== Ctbp1 (C-terminal-binding protein 1), Rattus norvegicus ==

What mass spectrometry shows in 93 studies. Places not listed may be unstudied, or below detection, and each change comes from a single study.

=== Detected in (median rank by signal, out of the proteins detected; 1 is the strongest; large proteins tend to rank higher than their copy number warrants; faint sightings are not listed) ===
  cerebellum molecular layer	no. 360 of 5100 (1 study)
  nucleus accumbens	no. 440 of 5900 (2 studies, 390 to 490)
  frontal cortex	no. 470 of 5800 (2 studies, 410 to 520)
  oligodendrocyte precursor cells	no. 380 of 3400 (1 study)
  medial prefrontal cortex	no. 480 of 4500 (1 study)
  cerebellar white matter	no. 550 of 4900 (1 study)
  neocortex	no. 460 of 3300 (1 study)
  hippocampus	no. 630 of 4200 (10 studies, middle half 530 to 900)
  C6 cells	no. 380 of 1300 (1 study)
  medial amygdala	no. 710 of 4500 (1 study)
  cortical neurons	no. 620 of 3300 (2 studies, 450 to 800)
  primary hepatocytes	no. 520 of 2200 (1 study)
  visual cortex	no. 520 of 1900 (1 study)
  brain	no. 700 of 3000 (8 studies, middle half 580 to 820)
  spinal cord	no. 1000 of 6200 (3 studies, 460 to 1900)
  right atrium	no. 980 of 5700 (1 study)
  lateral septum	no. 800 of 3800 (1 study)
  INS-1E cells	no. 1100 of 6300 (2 studies, 780 to 1400)
  left ventricle	no. 1000 of 5400 (1 study)
  left atrium	no. 1100 of 5600 (1 study)
  right ventricle	no. 1100 of 5300 (1 study)
  heart	no. 990 of 4200 (9 studies, middle half 920 to 1200)
  retina	no. 420 of 690 (1 study)
  NR8383 macrophages	no. 590 of 1300 (1 study)
  primitive heart tube	no. 1400 of 7100 (1 study)
  INS-1 832/13 cells	no. 970 of 3200 (1 study)
  ovary	no. 850 of 2400 (1 study)
  glomerulus	no. 1500 of 6200 (1 study)
  trigeminal ganglion	no. 1300 of 4800 (1 study)
  lung	no. 1400 of 5100 (3 studies, 1100 to 3000)
  cultured neuronal cells	no. 1600 of 6300 (1 study)
  PC12 cells	no. 1200 of 3600 (3 studies, 570 to 1300)
  prostate	no. 1200 of 3900 (1 study)
  heart primordium	no. 1700 of 7200 (1 study)
  atrial cardiomyocytes	no. 1300 of 4400 (1 study)
  heart ventricle	no. 940 of 2100 (1 study)
  spleen	no. 1100 of 2600 (1 study)
  NR8383 cells	no. 1300 of 3700 (2 studies, 660 to 2000)
  bone marrow mesenchymal stromal cells	no. 1900 of 7300 (1 study)
  skeletal muscle	no. 1200 of 2600 (2 studies, 960 to 1400)
  colon	no. 990 of 1800 (1 study)
  spinal dorsal horn	no. 980 of 1700 (1 study)
  heart left ventricle	no. 1400 of 3300 (4 studies, 1100 to 1900)
  RCS cells	no. 1400 of 3400 (1 study)
  kidney	no. 1800 of 5100 (5 studies, 1500 to 3500)
  INS-1 cells	no. 1800 of 5000 (1 study)
  submandibular gland	no. 1800 of 4700 (1 study)
  astrocytes	no. 1600 of 3700 (1 study)
  kidney tubules	no. 2200 of 5900 (1 study)
  testis	no. 1800 of 4200 (2 studies, 1600 to 2100)
  cochlea	no. 1300 of 2000 (1 study)
  cardiomyocyte-neuron co-culture	no. 1500 of 2500 (1 study)
  liver	no. 1800 of 3600 (8 studies, middle half 1500 to 2000)
  cardiomyocytes	no. 1800 of 3500 (4 studies, 610 to 1900)
  neurointermediate lobe of pituitary	no. 2900 of 7400 (2 studies, 1700 to 4100)
  cardiac fibroblasts	no. 1900 of 2800 (1 study)

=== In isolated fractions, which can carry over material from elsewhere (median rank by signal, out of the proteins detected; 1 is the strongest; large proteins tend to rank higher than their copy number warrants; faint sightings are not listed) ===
  INS-1E cells, nucleus	no. 280 of 9300 (1 study)
  frontal cortex, synaptosomes	no. 510 of 6700 (1 study)
  INS-1E cells, membranes	no. 630 of 9300 (1 study)
  striatum, membranes	no. 460 of 2400 (1 study)
  prefrontal cortex, cytosol	no. 340 of 1200 (2 studies)
  hippocampus, synaptosomes	no. 540 of 2100 (1 study)
  hippocampus, synaptoneurosomes	no. 900 of 3800 (1 study)
  INS-1E cells, cytoplasm	no. 1200 of 6800 (1 study)
  brain, synaptic vesicles	no. 940 of 3200 (1 study)

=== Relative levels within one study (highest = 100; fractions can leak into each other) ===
  brain 100, skeletal muscle 23, lung 21, heart 19, down to liver 7
  fractions of INS-1E cells: nucleus 100, membranes 28, whole 19, cytoplasm 13

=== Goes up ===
  3 days of differentiation vs undifferentiated myoblasts [membrane-enriched fraction of rat L6 myoblast cell line differentiated into myotubes]: 1.3-fold (n=3)
  7-day myotubes vs undifferentiated myoblasts [membrane-enriched fraction of rat L6 myoblast cell line differentiated into myotubes]: 1.6-fold (n=3)

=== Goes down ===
  angiotumoroid (tumor cells plus microvascular fragments) vs microvascular fragment spheroid [angiotumoroids of primary rat breast tumor cells co-cultured with adipose-derived microvascular fragments in low-attachment culture vs spheroids of rat adipose-derived microvascular fragments grown in low-attachment culture]: 1.7-fold (n=4)

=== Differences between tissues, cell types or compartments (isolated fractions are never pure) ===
  cytoplasm vs total lysate [Rattus norvegicus INS-1E cells]: 1.9-fold lower (n=3)
  nucleus vs total lysate [Rattus norvegicus INS-1E cells]: 5-fold higher (n=3)
  liver vs brain [Rattus norvegicus]: 16-fold lower (n=8, technical repeats)